Title: Carboxylic ester hydrolase (LOC769704), Gallus gallus

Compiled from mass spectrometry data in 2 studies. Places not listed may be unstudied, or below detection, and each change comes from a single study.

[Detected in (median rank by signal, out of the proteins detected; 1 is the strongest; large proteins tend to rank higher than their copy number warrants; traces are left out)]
• liver: no. 160 of 1200 (1 study)
• bursa of Fabricius (Gallus gallus with Reticuloendotheliosis virus): no. 1100 of 5600 (1 study)
• skeletal muscle: no. 680 of 1000 (1 study)